Title: SPBC543.02c (DnaJ homolog subfamily C member 7 homolog), Schizosaccharomyces pombe

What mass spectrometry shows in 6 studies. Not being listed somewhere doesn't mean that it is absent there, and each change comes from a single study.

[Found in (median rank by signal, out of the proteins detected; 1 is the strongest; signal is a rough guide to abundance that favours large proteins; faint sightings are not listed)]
  cultured cells: no. 570 of 1800 (4 studies, 350 to 740)

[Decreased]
  phosphate-free medium for 8 h vs before starvation — Schizosaccharomyces pombe whole-cell lysates — 1.6x
  phosphate-free medium for 12 h vs before starvation — Schizosaccharomyces pombe whole-cell lysates — 2.1x
  phosphate-free medium for 24 h vs before starvation — Schizosaccharomyces pombe whole-cell lysates — 3.5x

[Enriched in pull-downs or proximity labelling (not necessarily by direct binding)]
  Epe1-GFP pull-down vs untagged control — anti-GFP pull-downs from Schizosaccharomyces pombe cells — quantified only in Epe1-GFP (n=3)